== Mus musculus 26S proteasome regulatory subunit 6A (Psmc3) (entries 1 to 253 of 507) ==

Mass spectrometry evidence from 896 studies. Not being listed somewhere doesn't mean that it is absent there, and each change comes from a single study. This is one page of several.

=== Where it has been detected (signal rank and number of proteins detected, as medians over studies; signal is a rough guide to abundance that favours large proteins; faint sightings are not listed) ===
  embryo head  #140 of 7400 (1 study)
  E0771 cells  #180 of 6000 (1 study)
  ML-1 cells  #200 of 7000 (1 study)
  reticulocytes  #110 of 2000 (1 study)
  cortical neurons (Mus musculus with West Nile virus)  #180 of 4800 (1 study)
  lens fiber cells  #130 of 2300 (1 study)
  pancreatic cancer organoids  #200 of 5100 (1 study)
  pluripotent stem cells  #240 of 7000 (1 study)
  lung fibroblasts  #240 of 7100 (1 study)
  NSC-34 cells  #240 of 6300 (1 study)
  hepatoma cells  #290 of 8600 (1 study)
  MH22a cells  #260 of 6300 (1 study)
  B16-F10 cells  #280 of 7400 (1 study)
  LLC cells  #240 of 5500 (1 study)
  B16 cells  #260 of 5600 (1 study)
  Th2 cells  #300 of 7200 (2 studies, 210 to 400)
  C2C12 cells  #310 of 7200 (1 study)
  retinal progenitor cells  #260 of 4700 (1 study)
  pericytes  #270 of 5000 (1 study)
  round spermatids  #300 of 6100 (2 studies, 220 to 390)
  spermatocytes  #330 of 7000 (1 study)
  skin fibroblasts  #290 of 5400 (1 study)
  spermatogonia  #310 of 5900 (2 studies, 220 to 400)
  posterior presomitic mesoderm  #350 of 7400 (1 study)
  somites  #360 of 7500 (1 study)
  mini-oocytes  #320 of 6000 (1 study)
  iKras PDAC cells  #300 of 5100 (1 study)
  anterior presomitic mesoderm  #360 of 7500 (1 study)
  lens  #240 of 3100 (2 studies, 170 to 310)
  muscle satellite cells  #220 of 2700 (1 study)
  embryonic cerebral cortex  #340 of 6200 (2 studies, 280 to 400)
  neuroblastoma tumor  #390 of 8200 (2 studies, 360 to 430)
  lymph node T cells  #370 of 7000 (1 study)
  granulosa cells  #250 of 3200 (1 study)
  activated B cells  #400 of 7800 (2 studies, 290 to 520)
  blood progenitor cells  #420 of 8300 (1 study)
  Renca cells  #140 of 920 (1 study)
  head  #360 of 5800 (1 study)
  neocortex  #350 of 5100 (1 study)
  gastruloids  #350 of 5000 (1 study)
  activated splenocytes  #350 of 5000 (1 study)
  N9 microglia  #390 of 6300 (1 study)
  midbrain  #360 of 5100 (1 study)
  cytotoxic T cells  #410 of 6600 (5 studies, 340 to 530)
  sperm  #330 of 4200 (3 studies, 280 to 490)
  pre-B cells  #280 of 3000 (2 studies, 260 to 300)
  muscle  #300 of 3500 (3 studies, 290 to 420)
  thymus  #460 of 7800 (3 studies, 450 to 510)
  bEnd.3 cells  #390 of 5300 (2 studies, 310 to 460)
  embryonic stem cells  #380 of 4900 (26 studies, middle half 290 to 460)
  CD8+ T cells  #430 of 6500 (15 studies, middle half 350 to 540)
  LM3 cells  #410 of 5800 (1 study)
  cardiac outflow tract  #440 of 6200 (1 study)
  cortical neurons  #390 of 4900 (9 studies, middle half 210 to 690)
  CLU177 cells  #370 of 4100 (1 study)
  fetal liver HSPCs  #350 of 3800 (1 study)
  Th17 cells  #390 of 4600 (2 studies, 250 to 520)
  CGR8 cells  #450 of 6000 (1 study)
  testis  #420 of 5200 (9 studies, middle half 310 to 470)
  cortical astrocytes  #370 of 3900 (2 studies, 260 to 470)
  osteoclasts  #340 of 3400 (1 study)
  C2C12 myotubes  #360 of 3700 (4 studies, 240 to 700)
  inhibitory forebrain neurons  #370 of 3800 (1 study)
  KPK cells  #360 of 3700 (1 study)
  mast cells  #500 of 6600 (1 study)
  cortical thymic epithelial cells  #330 of 2900 (1 study)
  hematopoietic progenitor cells  #500 of 6600 (1 study)
  immortalized bone marrow-derived macrophages  #410 of 4400 (5 studies, 400 to 1600)
  NIH-3T3 cells  #400 of 4300 (9 studies, middle half 320 to 440)
  diaphragm  #480 of 6100 (1 study)
  AML12 cells  #400 of 4100 (3 studies, 260 to 760)
  thalamus  #580 of 8800 (1 study)
  embryonic fibroblasts  #440 of 4800 (26 studies, middle half 360 to 560)
  T-cell blasts  #400 of 4100 (1 study)
  Hoxb8-FL cells  #330 of 2600 (1 study)
  macrophages  #480 of 5500 (2 studies, 370 to 580)
  paw skin  #540 of 6900 (2 studies, 380 to 700)
  neural stem cells  #390 of 3600 (4 studies, 330 to 430)
  induced regulatory T cells  #400 of 3800 (1 study)
  primary hepatocytes  #470 of 4900 (2 studies, 180 to 760)
  glomeruli  #660 of 9700 (1 study)
  bone marrow neutrophils  #410 of 3700 (4 studies, 280 to 670)
  sublingual gland  #420 of 3900 (1 study)
  preosteoclasts  #510 of 5600 (1 study)
  neural retina  #540 of 6200 (2 studies, 500 to 580)
  fibroblasts  #550 of 6400 (2 studies, 500 to 590)
  Ba/F3 cells  #480 of 4900 (3 studies, 430 to 500)
  cardiac endothelial cells  #320 of 2100 (1 study)
  spinal cord stem cell cultures  #480 of 4900 (1 study)
  TtT/GF cells  #310 of 2000 (1 study)
  C2C12 myoblasts  #290 of 1700 (1 study)
  NCU10K cells  #430 of 3600 (1 study)
  Hoxb8-derived macrophages  #510 of 5100 (2 studies, 380 to 640)
  tenocytes  #560 of 6200 (1 study)
  spleen  #560 of 6100 (13 studies, middle half 420 to 720)
  MPC3 cells  #360 of 2500 (1 study)
  dorsal root ganglion  #640 of 7900 (3 studies, 620 to 650)
  colon epithelial cells  #500 of 4700 (5 studies, 360 to 1200)
  hippocampal neurons  #620 of 7300 (2 studies, 380 to 860)
  forebrain excitatory neurons  #500 of 4700 (1 study)
  rectus femoris muscle  #380 of 2700 (1 study)
  pancreatic islets  #560 of 5700 (6 studies, 300 to 1100)
  J774A.1 cells  #420 of 3200 (2 studies, 240 to 600)
  spleen B cells  #570 of 5900 (2 studies, 560 to 580)
  BMA3.1A7 cells  #560 of 5500 (1 study)
  calvarial osteoblasts  #520 of 4800 (1 study)
  cortical GFP-negative cells  #470 of 3900 (2 studies, 340 to 610)
  preCFU-E bone marrow progenitors  #510 of 4400 (1 study)
  BV-2 cells  #600 of 6000 (5 studies, 140 to 650)
  activated CD4+ T cells  #520 of 4600 (2 studies, 280 to 770)
  blood basophils  #470 of 3700 (1 study)
  Hoxb8 progenitor cells  #540 of 4800 (1 study)
  mammary tumor cells  #410 of 2800 (2 studies, 240 to 580)
  lung adenocarcinoma cells  #580 of 5500 (1 study)
  preMegE bone marrow progenitors  #510 of 4200 (1 study)
  full-grown oocytes  #440 of 3200 (2 studies, 400 to 490)
  MutuDC cells  #640 of 6400 (1 study)
  cancer-associated fibroblasts  #590 of 5500 (1 study)
  lung tumor  #560 of 5000 (2 studies, 490 to 640)
  bone marrow pro/pre-B cells  #520 of 4200 (1 study)
  tendon  #430 of 3000 (2 studies, 93 to 780)
  pancreatic beta cells  #420 of 2700 (2 studies, 82 to 750)
  gastric epithelial cells  #530 of 4400 (1 study)
  intestinal organoids  #550 of 4600 (3 studies, 490 to 570)
  ovary  #670 of 6900 (2 studies)
  plantaris muscle  #140 of 300 (1 study)
  hippocampal graft (Homo sapiens with Mus musculus)  #710 of 7600 (1 study)
  mIMCD-3 cells  #580 of 5100 (2 studies, 530 to 630)
  MEF cells  #590 of 5100 (1 study)
  podocytes  #610 of 5500 (2 studies, 400 to 820)
  oocytes  #430 of 2800 (6 studies, 330 to 760)
  pulmonary artery smooth muscle cells  #390 of 2200 (1 study)
  natural killer cells  #560 of 4600 (2 studies, 450 to 660)
  cortical cultures (Mus musculus with Human alphaherpesvirus 1)  #530 of 4100 (1 study)
  IMG microglial cells  #730 of 7700 (2 studies, 710 to 750)
  RAW264.7 cells  #510 of 3800 (6 studies, 47 to 540)
  blastocyst  #540 of 4200 (5 studies, 260 to 1000)
  large intestine  #710 of 7300 (1 study)
  cultured microglia  #710 of 7000 (1 study)
  leukemia stem cells  #660 of 6100 (2 studies, 580 to 740)
  muscle-tendon junction  #500 of 3400 (1 study)
  cultured hippocampal neurons  #570 of 4400 (1 study)
  bone marrow monocytes  #550 of 4100 (1 study)
  bone marrow-derived macrophages  #510 of 3600 (13 studies, middle half 480 to 590)
  small cell lung cancer cells  #650 of 5700 (1 study)
  CD4+ T cells  #680 of 6100 (9 studies, middle half 670 to 750)
  prefrontal cortex  #650 of 5600 (4 studies, 570 to 890)
  kidney medullary cells  #570 of 4200 (1 study)
  pancreatic epithelial cells  #660 of 5400 (1 study)
  KP-1 cells  #540 of 3600 (1 study)
  gonadal adipose tissue  #720 of 6400 (1 study)
  primary neurons  #650 of 5000 (2 studies, 620 to 680)
  cochlea  #330 of 1300 (1 study)
  cortical projection neurons  #350 of 1400 (1 study)
  visceral adipose tissue  #730 of 6300 (2 studies, 680 to 780)
  activated T cells  #440 of 2300 (1 study)
  LSK hematopoietic stem and progenitor cells  #360 of 1500 (1 study)
  skeletal muscle  #530 of 3200 (17 studies, middle half 380 to 570)
  γδT17 cells  #740 of 6100 (1 study)
  Pfa1 cells  #600 of 4100 (1 study)
  intestinal crypts  #590 of 3800 (2 studies, 470 to 700)
  reprogrammed hepatocytes  #590 of 3800 (1 study)
  liver sinusoidal endothelial cells  #780 of 6500 (1 study)
  AML cells  #720 of 5600 (1 study)
  small intestine  #750 of 6000 (2 studies, 510 to 990)
  dorsal root ganglion macrophages  #420 of 1900 (1 study)
  Neuro-2a cells  #700 of 5200 (4 studies, 180 to 1200)
  primary myoblasts  #690 of 5000 (2 studies, 540 to 840)
  spleen T cells  #560 of 3300 (1 study)
  neural progenitor cells  #480 of 2400 (3 studies, 320 to 510)
  extensor digitorum longus muscle  #570 of 3400 (2 studies, 480 to 670)
  dentate gyrus  #610 of 3800 (2 studies, 520 to 700)
  muscle stem cells  #760 of 5900 (2 studies, 430 to 1100)
  soleus muscle  #590 of 3500 (8 studies, middle half 430 to 710)
  jejunum  #740 of 5400 (3 studies, 310 to 810)
  subcutaneous adipose tissue  #790 of 6200 (2 studies, 760 to 830)
  bone marrow inflammatory monocytes  #820 of 6700 (1 study)
  tail tendon  #490 of 2300 (1 study)
  ventral tegmental area  #580 of 3200 (1 study)
  lung  #720 of 5000 (21 studies, middle half 500 to 950)
  pancreas  #700 of 4800 (4 studies, 560 to 850)
  femur  #810 of 6200 (1 study)
  pelvis  #800 of 6100 (1 study)
  immortalized macrophages  #600 of 3400 (2 studies, 530 to 670)
  heart left ventricle  #550 of 2900 (7 studies, 230 to 690)
  stomach  #910 of 7700 (3 studies, 800 to 1200)
  T cells  #740 of 5100 (4 studies, 570 to 790)
  liver  #700 of 4500 (97 studies, middle half 520 to 840)
  intestine  #820 of 6000 (4 studies, 600 to 1100)
  Hepa 1-6 cells  #820 of 6100 (2 studies, 720 to 930)
  bone marrow  #710 of 4400 (4 studies, 540 to 1100)
  submandibular gland  #660 of 3900 (1 study)
  RIL-175 cells  #470 of 1900 (1 study)
  epididymal white adipose tissue  #740 of 4800 (5 studies, 380 to 1500)
  hepatocytes  #680 of 3900 (5 studies, 180 to 1200)
  B cells  #840 of 6000 (3 studies, 210 to 860)
  lymph node fibroblastic reticular cells  #570 of 2800 (1 study)
  bone marrow-derived dendritic cells  #590 of 2900 (2 studies, 490 to 690)
  cortical cultures  #570 of 2700 (2 studies, 450 to 700)
  J774A.1 cells (Mus musculus with Mycobacterium smegmatis)  #230 of 430 (1 study)
  liver endothelial cells  #720 of 4100 (1 study)
  Hoxb8-derived neutrophils  #700 of 3900 (1 study)
  GT1-7 cells  #690 of 3700 (1 study)
  forearm bone  #900 of 6400 (1 study)
  thoracic aorta  #1000 of 7900 (1 study)
  flexor digitorum brevis muscle  #460 of 1700 (1 study)
  alveolar macrophages  #720 of 4000 (1 study)
  hematopoietic stem cells  #820 of 5100 (2 studies, 110 to 1500)
  forepaw  #680 of 3500 (1 study)
  germinal vesicle oocytes  #710 of 3800 (2 studies, 390 to 1000)
  Paneth cells  #780 of 4600 (1 study)
  distal colon  #900 of 6000 (1 study)
  renal proximal tubule cells  #530 of 2000 (1 study)
  lung tumor-derived cells  #500 of 1800 (1 study)
  3T3-L1 adipocytes  #640 of 3000 (1 study)
  peritoneal mast cells  #800 of 4700 (1 study)
  trachea  #420 of 1300 (1 study)
  lung neutrophils  #750 of 4000 (2 studies, 590 to 910)
  tear fluid  #430 of 1300 (2 studies, 200 to 660)
  gastrocnemius muscle  #660 of 3100 (6 studies, 530 to 930)
  spinal cord macrophages  #1100 of 8400 (1 study)
  skin  #610 of 2600 (4 studies, 430 to 640)
  Paneth cells (Mus musculus with Salmonella enterica)  #810 of 4600 (1 study)
  heart  #700 of 3400 (35 studies, middle half 500 to 860)
  pancreatic cancer cells  #1000 of 7100 (1 study)
  subcutaneous white adipose tissue  #950 of 6100 (3 studies, 760 to 1200)
  MIN6 cells  #910 of 5600 (2 studies, 700 to 1100)
  back skin  #730 of 3600 (1 study)
  calvaria  #820 of 4600 (1 study)
  astrocytes  #1000 of 6800 (2 studies, 470 to 1500)
  cerebral cortex  #830 of 4500 (15 studies, middle half 470 to 1100)
  RAW264.7 cells (Mus musculus with Streptococcus suis)  #650 of 2800 (1 study)
  heart infarct border zone  #660 of 2900 (1 study)
  mixed forebrain culture  #710 of 3300 (1 study)
  kidney  #880 of 5100 (25 studies, middle half 750 to 1200)
  left ventricle  #840 of 4600 (7 studies, 230 to 1100)
  brain  #820 of 4400 (47 studies, middle half 550 to 1000)
  cortico-hippocampal neurons  #770 of 3800 (1 study)
  striatum  #880 of 4900 (10 studies, middle half 790 to 1000)
  proximal colon  #970 of 5900 (1 study)
  frontal cortex  #830 of 4200 (3 studies, 630 to 830)
  monocytic MDSCs  #560 of 1900 (1 study)
  bone marrow-derived dendritic cells (Mus musculus with Murine coronavirus)  #650 of 2600 (1 study)
  gonadal white adipocytes  #1100 of 7600 (1 study)
  quadriceps muscle  #720 of 3100 (3 studies, 700 to 950)
  kidney glomerulus  #1200 of 8800 (1 study)
  cecum  #850 of 4200 (1 study)
  spinal cord neural stem cells  #960 of 5400 (1 study)
  spinal cord  #750 of 3300 (5 studies, 510 to 1600)
  peritoneal exudate cells  #900 of 4700 (1 study)
  hippocampus  #850 of 4200 (45 studies, middle half 650 to 1100)
  Y1 cells  #770 of 3400 (1 study)
  olfactory bulb  #800 of 3600 (3 studies, 430 to 970)